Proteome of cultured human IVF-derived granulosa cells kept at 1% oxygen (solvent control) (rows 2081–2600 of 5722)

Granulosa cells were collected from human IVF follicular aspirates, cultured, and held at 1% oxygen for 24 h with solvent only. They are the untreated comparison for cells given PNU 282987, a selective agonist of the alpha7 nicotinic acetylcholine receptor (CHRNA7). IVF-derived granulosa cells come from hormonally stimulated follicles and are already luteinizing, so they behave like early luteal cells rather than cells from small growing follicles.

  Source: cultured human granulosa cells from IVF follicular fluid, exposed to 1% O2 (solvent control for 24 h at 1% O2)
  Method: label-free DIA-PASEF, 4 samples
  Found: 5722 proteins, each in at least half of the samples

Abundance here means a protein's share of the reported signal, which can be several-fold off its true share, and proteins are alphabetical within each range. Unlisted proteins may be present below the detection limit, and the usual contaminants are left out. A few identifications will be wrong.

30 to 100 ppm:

| Gene | Description |
| --- | --- |
| AAMP | Angio-associated migratory cell protein |
| AASS | Alpha-aminoadipic semialdehyde synthase, mitochondrial |
| ABCC3 | ATP-binding cassette sub-family C member 3 |
| ABCC4 | ATP-binding cassette sub-family C member 4 |
| ABCF2 | ATP-binding cassette sub-family F member 2 |
| ABCF3 | ATP-binding cassette sub-family F member 3 |
| ABHD11 | sn-1-specific diacylglycerol lipase ABHD11 |
| ABHD12 | Lysophosphatidylserine lipase ABHD12 |
| ABHD16A | Phosphatidylserine lipase ABHD16A |
| ABI2 | Abl interactor 2 |
| ACAD8 | Isobutyryl-CoA dehydrogenase, mitochondrial |
| ACBD5 | Acyl-CoA-binding domain-containing protein 5 |
| ACP2 | Lysosomal acid phosphatase |
| ACSF2 | Medium-chain acyl-CoA ligase ACSF2, mitochondrial |
| ACSS1 | Acetyl-coenzyme A synthetase 2-like, mitochondrial |
| ACSS3 | Acyl-CoA synthetase short-chain family member 3, mitochondrial |
| ACYP2 | Acylphosphatase-2 |
| ADAM10 | Disintegrin and metalloproteinase domain-containing protein 10 |
| ADAM17 | Disintegrin and metalloproteinase domain-containing protein 17 |
| ADD3 | Gamma-adducin |
| ADPRS | ADP-ribosylhydrolase ARH3 |
| AGPAT1 | 1-acyl-sn-glycerol-3-phosphate acyltransferase alpha |
| AIFM2 | Ferroptosis suppressor protein 1 |
| AKAP8 | A-kinase anchor protein 8 |
| ALG1 | Chitobiosyldiphosphodolichol beta-mannosyltransferase |
| ALG11 | GDP-Man:Man(3)GlcNAc(2)-PP-Dol alpha-1,2-mannosyltransferase |
| AMPD3 | AMP deaminase 3 |
| ANKFY1 | Rabankyrin-5 |
| ANKZF1 | tRNA endonuclease ANKZF1 |
| APIP | Methylthioribulose-1-phosphate dehydratase |
| APOL2 | Apolipoprotein L2 |
| AQR | RNA helicase aquarius |
| ARAF | Serine/threonine-protein kinase A-Raf |
| ARFGAP2 | ADP-ribosylation factor GTPase-activating protein 2 |
| ARFGEF1 | Brefeldin A-inhibited guanine nucleotide-exchange protein 1 |
| ARFIP2 | Arfaptin-2 |
| ARHGEF1 | Rho guanine nucleotide exchange factor 1 |
| ARL15 | ADP-ribosylation factor-like protein 15 |
| ARL6IP4 | ADP-ribosylation factor-like protein 6-interacting protein 4 |
| ARMCX3 | Armadillo repeat-containing X-linked protein 3 |
| ARRB1 | Beta-arrestin-1 |
| ARSA | Arylsulfatase A |
| ASCC2 | Activating signal cointegrator 1 complex subunit 2 |
| ASCC3 | Activating signal cointegrator 1 complex subunit 3 |
| ASNS | Asparagine synthetase [glutamine-hydrolyzing] |
| ATL2 | Atlastin-2 |
| ATP2C1 | Calcium-transporting ATPase type 2C member 1 |
| ATP6AP1 | V-type proton ATPase subunit S1 |
| ATP6V1C1 | V-type proton ATPase subunit C 1 |
| ATP6V1F | V-type proton ATPase subunit F |
| B3GAT3 | Galactosylgalactosylxylosylprotein 3-beta-glucuronosyltransferase 3 |
| B4GALT1 | Beta-1,4-galactosyltransferase 1 |
| BCAT2 | Branched-chain-amino-acid aminotransferase, mitochondrial |
| BCKDHB | 2-oxoisovalerate dehydrogenase subunit beta, mitochondrial |
| BCKDK | Branched-chain alpha-ketoacid dehydrogenase kinase |
| BCL2L13 | Bcl-2-like protein 13 |
| BIN1 | Myc box-dependent-interacting protein 1 |
| BNIP3 | BCL2/adenovirus E1B 19 kDa protein-interacting protein 3 |
| BPGM | Bisphosphoglycerate mutase |
| BPHL | Serine hydrolase BPHL |
| BRD7 | Bromodomain-containing protein 7 |
| BRIX1 | Ribosome biogenesis protein BRX1 homolog |
| BTF3L4 | Transcription factor BTF3 homolog 4 |
| BTN2A1 | Butyrophilin subfamily 2 member A1 |
| C11orf68 | UPF0696 protein C11orf68 |
| C2orf49 | Ashwin |
| C8orf82 | UPF0598 protein C8orf82 |
| CA1 | Carbonic anhydrase 1 |
| CAB39 | Calcium-binding protein 39 |
| CADM4 | Cell adhesion molecule 4 |
| CAPZA2 | F-actin-capping protein subunit alpha-2 |
| CARM1 | Histone-arginine methyltransferase CARM1 |
| CARS2 | Probable cysteine--tRNA ligase, mitochondrial |
| CBX5 | Chromobox protein homolog 5 |
| CCDC9 | Coiled-coil domain-containing protein 9 |
| CD55 | Complement decay-accelerating factor |
| CD58 | Lymphocyte function-associated antigen 3 |
| CD63 | CD63 antigen |
| CDC73 | Parafibromin |
| CDIPT | CDP-diacylglycerol--inositol 3-phosphatidyltransferase |
| CDK5 | Cyclin-dependent kinase 5 |
| CDKN2AIP | CDKN2A-interacting protein |
| CEBPZ | CCAAT/enhancer-binding protein zeta |
| CELF1 | CUGBP Elav-like family member 1 |
| CHCHD4 | Mitochondrial intermembrane space import and assembly protein 40 |
| CHMP1A | Charged multivesicular body protein 1a |
| CHMP5 | Charged multivesicular body protein 5 |
| CHMP7 | Charged multivesicular body protein 7 |
| CLIP1 | CAP-Gly domain-containing linker protein 1 |
| CLPTM1L | Lipid scramblase CLPTM1L |
| CMTR1 | Cap-specific mRNA (nucleoside-2'-O-)-methyltransferase 1 |
| CNOT10 | CCR4-NOT transcription complex subunit 10 |
| COA6 | Cytochrome c oxidase assembly factor 6 homolog |
| COG2 | Conserved oligomeric Golgi complex subunit 2 |
| COG5 | Conserved oligomeric Golgi complex subunit 5 |
| COL6A1 | Collagen alpha-1(VI) chain |
| COPG2 | Coatomer subunit gamma-2 |
| COPS6 | COP9 signalosome complex subunit 6 |
| COPS8 | COP9 signalosome complex subunit 8 |
| COX20 | Cytochrome c oxidase assembly protein COX20, mitochondrial |
| CP | Ceruloplasmin |
| CPNE2 | Copine-2 |
| CPPED1 | Serine/threonine-protein phosphatase CPPED1 |
| CPQ | Carboxypeptidase Q |
| CPSF1 | Cleavage and polyadenylation specificity factor subunit 1 |
| CRYBG3 | Very large A-kinase anchor protein |
| CSK | Tyrosine-protein kinase CSK |
| CSNK2A2 | Casein kinase II subunit alpha' |
| CSTF3 | Cleavage stimulation factor subunit 3 |
| CTDNEP1 | CTD nuclear envelope phosphatase 1 |
| CTDP1 | RNA polymerase II subunit A C-terminal domain phosphatase |
| CTH | Cystathionine gamma-lyase |
| CTNNBL1 | Beta-catenin-like protein 1 |
| CUL2 | Cullin-2 |
| CUL5 | Cullin-5 |
| CWC15 | Spliceosome-associated protein CWC15 homolog |
| CXorf38 | Uncharacterized protein CXorf38 |
| CYB5R1 | NADH-cytochrome b5 reductase 1 |
| CYP17A1 | Steroid 17-alpha-hydroxylase/17,20 lyase |
| DAP3 | Small ribosomal subunit protein mS29 |
| DCAF7 | DDB1- and CUL4-associated factor 7 |
| DCTD | Deoxycytidylate deaminase |
| DCTN4 | Dynactin subunit 4 |
| DCUN1D1 | DCN1-like protein 1 |
| DDB2 | DNA damage-binding protein 2 |
| DDX27 | Probable ATP-dependent RNA helicase DDX27 |
| DDX47 | Probable ATP-dependent RNA helicase DDX47 |
| DDX54 | ATP-dependent RNA helicase DDX54 |
| DENR | Density-regulated protein |
| DFFA | DNA fragmentation factor subunit alpha |
| DHRS4 | Dehydrogenase/reductase SDR family member 4 |
| DHRS7 | Dehydrogenase/reductase SDR family member 7 |
| DHX16 | Pre-mRNA-splicing factor ATP-dependent RNA helicase DHX16 |
| DIPK2A | Divergent protein kinase domain 2A |
| DLG1 | Disks large homolog 1 |
| DNAJB12 | DnaJ homolog subfamily B member 12 |
| DNAJB2 | DnaJ homolog subfamily B member 2 |
| DST | Dystonin |
| DTYMK | Thymidylate kinase |
| DUT | Deoxyuridine 5'-triphosphate nucleotidohydrolase, mitochondrial |
| EBNA1BP2 | Probable rRNA-processing protein EBP2 |
| ECI1 | Enoyl-CoA delta isomerase 1, mitochondrial |
| EDC4 | Enhancer of mRNA-decapping protein 4 |
| EEFSEC | Selenocysteine-specific elongation factor |
| EGFR | Epidermal growth factor receptor |
| EIF2B2 | Translation initiation factor eIF2B subunit beta |
| ELOVL1 | Very long chain fatty acid elongase 1 |
| ELP2 | Elongator complex protein 2 |
| EML3 | Echinoderm microtubule-associated protein-like 3 |
| EPB41L1 | Band 4.1-like protein 1 |
| EPB42 | Protein 4.2 |
| EPS15L1 | Epidermal growth factor receptor substrate 15-like 1 |
| EXOC1 | Exocyst complex component 1 |
| EXOC3 | Exocyst complex component 3 |
| EXOC7 | Exocyst complex component 7 |
| EXOSC10 | Exosome complex component 10 |
| EXOSC8 | Exosome complex component RRP43 |
| FAHD2A | Oxaloacetate tautomerase FAHD2A, mitochondrial |
| FAM114A1 | Protein NOXP20 |
| FAM3C | Protein FAM3C |
| FAM98A | Protein FAM98A |
| FARP1 | FERM, ARHGEF and pleckstrin domain-containing protein 1 |
| FERMT3 | Fermitin family homolog 3 |
| FHIP2A | FHF complex subunit HOOK interacting protein 2A |
| FHL3 | Four and a half LIM domains protein 3 |
| FHOD3 | FH1/FH2 domain-containing protein 3 |
| FNTA | Protein farnesyltransferase/geranylgeranyltransferase type-1 subunit alpha |
| FRYL | Protein furry homolog-like |
| FTL | Ferritin light chain |
| FTSJ3 | pre-rRNA 2'-O-ribose RNA methyltransferase FTSJ3 |
| G3BP2 | Ras GTPase-activating protein-binding protein 2 |
| GAK | Cyclin-G-associated kinase |
| GALK1 | Galactokinase |
| GALNS | N-acetylgalactosamine-6-sulfatase |
| GAPVD1 | GTPase-activating protein and VPS9 domain-containing protein 1 |
| GATAD2B | Transcriptional repressor p66-beta |
| GATD1 | Glutamine amidotransferase-like class 1 domain-containing protein 1 |
| GCDH | Glutaryl-CoA dehydrogenase, mitochondrial |
| GGA2 | ADP-ribosylation factor-binding protein GGA2 |
| GHITM | Growth hormone-inducible transmembrane protein |
| GIT2 | ARF GTPase-activating protein GIT2 |
| GLRX5 | Glutaredoxin-related protein 5, mitochondrial |
| GLTP | Glycolipid transfer protein |
| GLYR1 | Cytokine-like nuclear factor N-PAC |
| GMPR2 | GMP reductase 2 |
| GNL3 | Guanine nucleotide-binding protein-like 3 |
| GOLGA5 | Golgin subfamily A member 5 |
| GOLGA7 | Golgin subfamily A member 7 |
| GPAT4 | Glycerol-3-phosphate acyltransferase 4 |
| GPD1L | Glycerol-3-phosphate dehydrogenase 1-like protein |
| GPT2 | Alanine aminotransferase 2 |
| GRN | Progranulin |
| GSTM2 | Glutathione S-transferase Mu 2 |
| GSTM4 | Glutathione S-transferase Mu 4 |
| GSTZ1 | Maleylacetoacetate isomerase |
| GTF2F2 | General transcription factor IIF subunit 2 |
| HBS1L | HBS1-like protein |
| HDAC6 | Protein deacetylase HDAC6 |
| HDGFL3 | Hepatoma-derived growth factor-related protein 3 |
| HERC4 | Probable E3 ubiquitin-protein ligase HERC4 |
| HIP1 | Huntingtin-interacting protein 1 |
| HMGA1 | High mobility group protein HMG-I/HMG-Y |
| HMGCL | Hydroxymethylglutaryl-CoA lyase, mitochondrial |
| HMGN4 | High mobility group nucleosome-binding domain-containing protein 4 |
| HNRNPF | Heterogeneous nuclear ribonucleoprotein F |
| HS1BP3 | HCLS1-binding protein 3 |
| HSD17B8 | (3R)-3-hydroxyacyl-CoA dehydrogenase |
| HSPA4L | Heat shock 70 kDa protein 4L |
| HSPBP1 | Hsp70-binding protein 1 |
| HSPG2 | Basement membrane-specific heparan sulfate proteoglycan core protein |
| HTATIP2 | Protein HTATIP2 |
| HTATSF1 | 17S U2 SnRNP complex component HTATSF1 |
| HTRA2 | Serine protease HTRA2, mitochondrial |
| IBA57 | Iron-sulfur cluster assembly factor IBA57, mitochondrial |
| IDH3B | Isocitrate dehydrogenase [NAD] subunit beta, mitochondrial |
| IFI35 | Interferon-induced 35 kDa protein |
| IGBP1 | Immunoglobulin-binding protein 1 |
| IGFBP1 | Insulin-like growth factor-binding protein 1 |
| IK | Protein Red |
| ILK | Scaffold protein ILK |
| IMP3 | U3 small nucleolar ribonucleoprotein protein IMP3 |
| INF2 | Inverted formin-2 |
| INTS11 | Integrator complex subunit 11 |
| IRF2BPL | Probable E3 ubiquitin-protein ligase IRF2BPL |
| ITGA7 | Integrin alpha-7 |
| ITGB3 | Integrin beta-3 |
| ITPR2 | Inositol 1,4,5-trisphosphate-gated calcium channel ITPR2 |
| ITSN1 | Intersectin-1 |
| IVL | Involucrin |
| IWS1 | Protein IWS1 homolog |
| JAK1 | Tyrosine-protein kinase JAK1 |
| JMJD6 | Bifunctional arginine demethylase and lysyl-hydroxylase JMJD6 |
| JUNB | Transcription factor JunB |
| KIF13B | Kinesin-like protein KIF13B |
| KIF1B | Kinesin-like protein KIF1B |
| KLC2 | Kinesin light chain 2 |
| KPNA4 | Importin subunit alpha-3 |
| LARP4B | La-related protein 4B |
| LARP7 | La-related protein 7 |
| LBR | Delta(14)-sterol reductase LBR |
| LCLAT1 | Lysocardiolipin acyltransferase 1 |
| LCMT1 | Leucine carboxyl methyltransferase 1 |
| LHPP | Phospholysine phosphohistidine inorganic pyrophosphate phosphatase |
| LIG3 | DNA ligase 3 |
| LIMA1 | LIM domain and actin-binding protein 1 |
| LIPE | Hormone-sensitive lipase |
| LNPEP | Leucyl-cystinyl aminopeptidase |
| LPP | Lipoma-preferred partner |
| LRRC40 | Leucine-rich repeat-containing protein 40 |
| LSG1 | Large subunit GTPase 1 homolog |
| LSM12 | Protein LSM12 |
| LUC7L3 | Luc7-like protein 3 |
| LYPLAL1 | Lysophospholipase-like protein 1 |
| LYRM7 | Complex III assembly factor LYRM7 |
| MAGT1 | Dolichyl-diphosphooligosaccharide--protein glycosyltransferase subunit MAGT1 |
| MAP1A | Microtubule-associated protein 1A |
| MAP1S | Microtubule-associated protein 1S |
| MAP7D1 | MAP7 domain-containing protein 1 |
| MAPRE2 | Microtubule-associated protein RP/EB family member 2 |
| MAPRE3 | Microtubule-associated protein RP/EB family member 3 |
| MCCC1 | Methylcrotonoyl-CoA carboxylase subunit alpha, mitochondrial |
| MED21 | Mediator of RNA polymerase II transcription subunit 21 |
| METAP1 | Methionine aminopeptidase 1 |
| METAP2 | Methionine aminopeptidase 2 |
| MFF | Mitochondrial fission factor |
| MIA3 | Transport and Golgi organization protein 1 homolog |
| MINPP1 | Multiple inositol polyphosphate phosphatase 1 |
| MLLT1 | Protein ENL |
| MMAB | Corrinoid adenosyltransferase MMAB |
| MMUT | Methylmalonyl-CoA mutase, mitochondrial |
| MNDA | Myeloid cell nuclear differentiation antigen |
| MPST | 3-mercaptopyruvate sulfurtransferase |
| MRE11 | Double-strand break repair protein MRE11 |
| MRPS22 | Small ribosomal subunit protein mS22 |
| MRPS27 | Small ribosomal subunit protein mS27 |
| MSH6 | DNA mismatch repair protein Msh6 |
| MSRB2 | Methionine-R-sulfoxide reductase B2, mitochondrial |
| MTAP | S-methyl-5'-thioadenosine phosphorylase |
| MTOR | Serine/threonine-protein kinase mTOR |
| MTREX | Exosome RNA helicase MTR4 |
| MYO6 | Unconventional myosin-VI |
| NAA25 | N-alpha-acetyltransferase 25, NatB auxiliary subunit |
| NACC1 | Nucleus accumbens-associated protein 1 |
| NADSYN1 | Glutamine-dependent NAD(+) synthetase |
| NAGA | Alpha-N-acetylgalactosaminidase |
| NAPRT | Nicotinate phosphoribosyltransferase |
| NASP | Nuclear autoantigenic sperm protein |
| NAXD | ATP-dependent (S)-NAD(P)H-hydrate dehydratase |
| NAXE | NAD(P)H-hydrate epimerase |
| NBAS | NBAS subunit of NRZ tethering complex |
| NBN | Nibrin |
| NCKAP1 | Nck-associated protein 1 |
| NDUFA12 | NADH dehydrogenase [ubiquinone] 1 alpha subcomplex subunit 12 |
| NDUFS7 | NADH dehydrogenase [ubiquinone] iron-sulfur protein 7, mitochondrial |
| NEDD8 | Ubiquitin-like protein NEDD8 |
| NGLY1 | Peptide-N(4)-(N-acetyl-beta-glucosaminyl)asparagine amidase |
| NHLRC2 | NHL repeat-containing protein 2 |
| NIT1 | Deaminated glutathione amidase |
| NLN | Neurolysin, mitochondrial |
| NOL3 | Nucleolar protein 3 |
| NOL7 | U3 small nucleolar RNA-associated protein NOL7 |
| NOTCH2 | Neurogenic locus notch homolog protein 2 |
| NPTN | Neuroplastin |
| NPTX2 | Neuronal pentraxin-2 |
| NT5DC2 | 5'-nucleotidase domain-containing protein 2 |
| NT5E | 5'-nucleotidase |
| NTPCR | Cancer-related nucleoside-triphosphatase |
| NUP133 | Nuclear pore complex protein Nup133 |
| NUP160 | Nuclear pore complex protein Nup160 |
| NUP188 | Nucleoporin NUP188 |
| NUP35 | Nucleoporin NUP35 |
| NUP37 | Nucleoporin Nup37 |
| NUP54 | Nucleoporin p54 |
| NUP85 | Nuclear pore complex protein Nup85 |
| OCIAD2 | OCIA domain-containing protein 2 |
| OPA1 | Dynamin-like GTPase OPA1, mitochondrial |
| OPLAH | 5-oxoprolinase |
| OPTN | Optineurin |
| OSGEP | tRNA N6-adenosine threonylcarbamoyltransferase |
| P3H4 | Endoplasmic reticulum protein SC65 |
| PAK4 | Serine/threonine-protein kinase PAK 4 |
| PALS2 | Protein PALS2 |
| PAM16 | Mitochondrial import inner membrane translocase subunit TIM16 |
| PARP4 | Protein mono-ADP-ribosyltransferase PARP4 |
| PCBD1 | Pterin-4-alpha-carbinolamine dehydratase |
| PCCB | Propionyl-CoA carboxylase beta chain, mitochondrial |
| PCMT1 | Protein-L-isoaspartate(D-aspartate) O-methyltransferase |
| PCNP | PEST proteolytic signal-containing nuclear protein |
| PDK3 | [Pyruvate dehydrogenase (acetyl-transferring)] kinase isozyme 3, mitochondrial |
| PDPR | Pyruvate dehydrogenase phosphatase regulatory subunit, mitochondrial |
| PEG3 | Paternally-expressed gene 3 protein |
| PEX3 | Peroxisomal biogenesis factor 3 |
| PFKM | ATP-dependent 6-phosphofructokinase, muscle type |
| PHIP | PH-interacting protein |
| PKP3 | Plakophilin-3 |
| PLAA | Phospholipase A-2-activating protein |
| PLPBP | Pyridoxal phosphate homeostasis protein |
| PML | Protein PML |
| PMM1 | Phosphomannomutase 1 |
| PNKP | Bifunctional polynucleotide phosphatase/kinase |
| PNPLA6 | Patatin-like phospholipase domain-containing protein 6 |
| POLDIP2 | Polymerase delta-interacting protein 2 |
| POLR1C | DNA-directed RNA polymerases I and III subunit RPAC1 |
| POLR1D | DNA-directed RNA polymerases I and III subunit RPAC2 |
| POLR2C | DNA-directed RNA polymerase II subunit RPB3 |
| POLR2H | DNA-directed RNA polymerases I, II, and III subunit RPABC3 |
| PPID | Peptidyl-prolyl cis-trans isomerase D |
| PPP1R12A | Protein phosphatase 1 regulatory subunit 12A |
| PPP1R8 | Nuclear inhibitor of protein phosphatase 1 |
| PPP2R5D | Serine/threonine-protein phosphatase 2A 56 kDa regulatory subunit delta isoform |
| PPP4C | Serine/threonine-protein phosphatase 4 catalytic subunit |
| PPP5C | Serine/threonine-protein phosphatase 5 |
| PRKAA1 | 5'-AMP-activated protein kinase catalytic subunit alpha-1 |
| PRPF4 | U4/U6 small nuclear ribonucleoprotein Prp4 |
| PRPSAP2 | Phosphoribosyl pyrophosphate synthase-associated protein 2 |
| PRRC2C | Protein PRRC2C |
| PSD3 | PH and SEC7 domain-containing protein 3 |
| PSMF1 | Proteasome inhibitor PI31 subunit |
| PSMG1 | Proteasome assembly chaperone 1 |
| PTK2 | Focal adhesion kinase 1 |
| PTPN12 | Tyrosine-protein phosphatase non-receptor type 12 |
| PTS | 6-pyruvoyl tetrahydrobiopterin synthase |
| PUM1 | Pumilio homolog 1 |
| PWP2 | Periodic tryptophan protein 2 homolog |
| PXN | Paxillin |
| PYCR2 | Pyrroline-5-carboxylate reductase 2 |
| QPCTL | Glutaminyl-peptide cyclotransferase-like protein |
| RAB20 | Ras-related protein Rab-20 |
| RAB3GAP2 | Rab3 GTPase-activating protein non-catalytic subunit |
| RAB4A | Ras-related protein Rab-4A |
| RABGGTA | Geranylgeranyl transferase type-2 subunit alpha |
| RABGGTB | Geranylgeranyl transferase type-2 subunit beta |
| RAC2 | Ras-related C3 botulinum toxin substrate 2 |
| RAI14 | Ankycorbin |
| RAPH1 | Ras-associated and pleckstrin homology domains-containing protein 1 |
| RCC1 | Regulator of chromosome condensation |
| RCOR1 | REST corepressor 1 |
| RDH14 | Retinol dehydrogenase 14 |
| RELA | Transcription factor p65 |
| RETSAT | All-trans-retinol 13,14-reductase |
| RMDN1 | Regulator of microtubule dynamics protein 1 |
| RNF14 | E3 ubiquitin-protein ligase RNF14 |
| RNF2 | E3 ubiquitin-protein ligase RING2 |
| RPA3 | Replication protein A 14 kDa subunit |
| RPL22L1 | Ribosomal protein eL22-like |
| RRAGA | Ras-related GTP-binding protein A |
| RRAS | Ras-related protein R-Ras |
| RRM2B | Ribonucleoside-diphosphate reductase subunit M2 B |
| RRP1B | Ribosomal RNA processing protein 1 homolog B |
| RRS1 | Ribosome biogenesis regulatory protein homolog |
| RTCA | RNA 3'-terminal phosphate cyclase |
| RTF1 | RNA polymerase-associated protein RTF1 homolog |
| RTN4 | Reticulon-4 |
| RUNX2 | Runt-related transcription factor 2 |
| SCAMP4 | Secretory carrier-associated membrane protein 4 |
| SCPEP1 | Retinoid-inducible serine carboxypeptidase |
| SCRIB | Protein scribble homolog |
| SCRN1 | Secernin-1 |
| SDF4 | 45 kDa calcium-binding protein |
| SEPTIN6 | Septin-6 |
| SEPTIN8 | Septin-8 |
| SF3B5 | Splicing factor 3B subunit 5 |
| SF3B6 | Splicing factor 3B subunit 6 |
| SGSH | N-sulphoglucosamine sulphohydrolase |
| SH2D4A | SH2 domain-containing protein 4A |
| SHFL | Shiftless antiviral inhibitor of ribosomal frameshifting protein |
| SHPK | Sedoheptulokinase |
| SHTN1 | Shootin-1 |
| SKIC3 | Superkiller complex protein 3 |
| SLAIN2 | SLAIN motif-containing protein 2 |
| SLC12A4 | Solute carrier family 12 member 4 |
| SLC1A4 | Neutral amino acid transporter A |
| SLC27A4 | Long-chain fatty acid transport protein 4 |
| SLC30A9 | Proton-coupled zinc antiporter SLC30A9, mitochondrial |
| SLC33A1 | Acetyl-coenzyme A transporter 1 |
| SLC38A10 | Solute carrier family 38 member 10 |
| SLC4A1 | Band 3 anion transport protein |
| SLC6A6 | Sodium- and chloride-dependent taurine transporter |
| SLC6A9 | Sodium- and chloride-dependent glycine transporter 1 |
| SLTM | SAFB-like transcription modulator |
| SMC3 | Structural maintenance of chromosomes protein 3 |
| SMG8 | Nonsense-mediated mRNA decay factor SMG8 |
| SMN1 | Survival motor neuron protein |
| SMU1 | WD40 repeat-containing protein SMU1 |
| SNRPB/SNRPN | Small nuclear ribonucleoprotein-associated proteins B and B' |
| SNX17 | Sorting nexin-17 |
| SNX5 | Sorting nexin-5 |
| SP100 | Nuclear autoantigen Sp-100 |
| SPPL2A | Signal peptide peptidase-like 2A |
| SPR | Sepiapterin reductase |
| SPRYD7 | SPRY domain-containing protein 7 |
| SPTLC2 | Serine palmitoyltransferase 2 |
| SRP19 | Signal recognition particle 19 kDa protein |
| SRSF10 | Serine/arginine-rich splicing factor 10 |
| SRSF6 | Serine/arginine-rich splicing factor 6 |
| ST3GAL4 | CMP-N-acetylneuraminate-beta-galactosamide-alpha-2,3-sialyltransferase 4 |
| STBD1 | Starch-binding domain-containing protein 1 |
| STK10 | Serine/threonine-protein kinase 10 |
| STK4 | Serine/threonine-protein kinase 4 |
| STRN | Striatin |
| STX17 | Syntaxin-17 |
| STXBP3 | Syntaxin-binding protein 3 |
| SUMF2 | Inactive C-alpha-formylglycine-generating enzyme 2 |
| SUN2 | SUN domain-containing protein 2 |
| SUPT4H1 | Transcription elongation factor SPT4 |
| SUPT5H | Transcription elongation factor SPT5 |
| TAB1 | TGF-beta-activated kinase 1 and MAP3K7-binding protein 1 |
| TBC1D13 | TBC1 domain family member 13 |
| TBC1D22A | TBC1 domain family member 22A |
| TBCD | Tubulin-specific chaperone D |
| TCEAL4 | Transcription elongation factor A protein-like 4 |
| TCEAL5/TCEAL6/TCEAL3 | Transcription elongation factor A protein-like 5 |
| TCIRG1 | V-type proton ATPase 116 kDa subunit a 3 |
| THEM6 | Protein THEM6 |
| THOC2 | THO complex subunit 2 |
| THOC5 | THO complex subunit 5 |
| THUMPD3 | tRNA (guanine(6)-N(2))-methyltransferase THUMP3 |
| TIAL1 | Nucleolysin TIAR |
| TIMM21 | Mitochondrial import inner membrane translocase subunit Tim21 |
| TIMM9 | Mitochondrial import inner membrane translocase subunit Tim9 |
| TIMMDC1 | Complex I assembly factor TIMMDC1, mitochondrial |
| TMED2 | Transmembrane emp24 domain-containing protein 2 |
| TMED3 | Transmembrane emp24 domain-containing protein 3 |
| TMEM106B | Transmembrane protein 106B |
| TMEM165 | Putative divalent cation/proton antiporter TMEM165 |
| TMEM192 | Transmembrane protein 192 |
| TMEM214 | Transmembrane protein 214 |
| TMEM41A | Transmembrane protein 41A |
| TMEM45A | Transmembrane protein 45A |
| TMPRSS11B | Transmembrane protease serine 11B |
| TMTC3 | Protein O-mannosyl-transferase TMTC3 |
| TNFAIP2 | Tumor necrosis factor alpha-induced protein 2 |
| TNFAIP3 | Tumor necrosis factor alpha-induced protein 3 |
| TOLLIP | Toll-interacting protein |
| TOMM40 | Mitochondrial import receptor subunit TOM40 homolog |
| TOR1A | Torsin-1A |
| TPMT | Thiopurine S-methyltransferase |
| TRADD | Tumor necrosis factor receptor type 1-associated DEATH domain protein |
| TRIM24 | Transcription intermediary factor 1-alpha |
| TRIOBP | TRIO and F-actin-binding protein |
| TRIP10 | Cdc42-interacting protein 4 |
| TRIP6 | Thyroid receptor-interacting protein 6 |
| TRNT1 | CCA tRNA nucleotidyltransferase 1, mitochondrial |
| TUBB3 | Tubulin beta-3 chain |
| TWF2 | Twinfilin-2 |
| TXLNA | Alpha-taxilin |
| TXNDC12 | Thioredoxin domain-containing protein 12 |
| U2SURP | U2 snRNP-associated SURP motif-containing protein |
| UBAP1 | Ubiquitin-associated protein 1 |
| UBE2K | Ubiquitin-conjugating enzyme E2 K |
| UBE2O | (E3-independent) E2 ubiquitin-conjugating enzyme |
| UBE3A | Ubiquitin-protein ligase E3A |
| UBE3C | Ubiquitin-protein ligase E3C |
| UBL4A | Ubiquitin-like protein 4A |
| UBXN6 | UBX domain-containing protein 6 |
| UCHL3 | Ubiquitin carboxyl-terminal hydrolase isozyme L3 |
| UFC1 | Ubiquitin-fold modifier-conjugating enzyme 1 |
| UGGT2 | UDP-glucose:glycoprotein glucosyltransferase 2 |
| UMPS | Uridine 5'-monophosphate synthase |
| USP39 | Ubiquitin carboxyl-terminal hydrolase 39 |
| USP47 | Ubiquitin carboxyl-terminal hydrolase 47 |
| VAC14 | Protein VAC14 homolog |
| VPS11 | Vacuolar protein sorting-associated protein 11 homolog |
| VPS25 | Vacuolar protein-sorting-associated protein 25 |
| VPS26B | Vacuolar protein sorting-associated protein 26B |
| VPS28 | Vacuolar protein sorting-associated protein 28 homolog |
| WDFY1 | WD repeat and FYVE domain-containing protein 1 |
| WDR12 | Ribosome biogenesis protein WDR12 |
| WDR48 | WD repeat-containing protein 48 |
| WDR82 | WD repeat-containing protein 82 |
| XPOT | Exportin-T |
| YAP1 | Transcriptional coactivator YAP1 |
| YKT6 | Synaptobrevin homolog YKT6 |
| YLPM1 | YLP motif-containing protein 1 |
| YME1L1 | ATP-dependent zinc metalloprotease YME1L1 |
| YTHDC1 | YTH domain-containing protein 1 |
| YTHDF3 | YTH domain-containing family protein 3 |
| ZC3H14 | Zinc finger CCCH domain-containing protein 14 |
| ZNF185 | Zinc finger protein 185 |
| ZNF326 | DBIRD complex subunit ZNF326 |